# Dmel\CG5149 (MTOR-associated protein MEAK7), Drosophila melanogaster

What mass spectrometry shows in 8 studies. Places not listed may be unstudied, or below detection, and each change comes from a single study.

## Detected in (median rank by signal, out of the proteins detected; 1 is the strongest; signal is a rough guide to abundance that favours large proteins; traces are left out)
prepupa; no. 1200 of 6900 (1 study)
head; no. 2000 of 5300 (3 studies, 2000 to 2300)
larva; no. 2100 of 5100 (2 studies, 890 to 3300)
testis; no. 2600 of 5700 (1 study)
S2R+ cells; no. 2400 of 4200 (1 study)

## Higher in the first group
P. entomophila infection (6 h) vs uninfected [dissected guts of adult male Drosophila melanogaster]: 1.6x (n=5)
P. entomophila infection (16 h) vs uninfected [dissected guts of adult male Drosophila melanogaster]: 1.8x (n=5)
P. entomophila infection (16 h) vs uninfected [dissected guts of adult female Drosophila melanogaster]: 1.8x (n=5)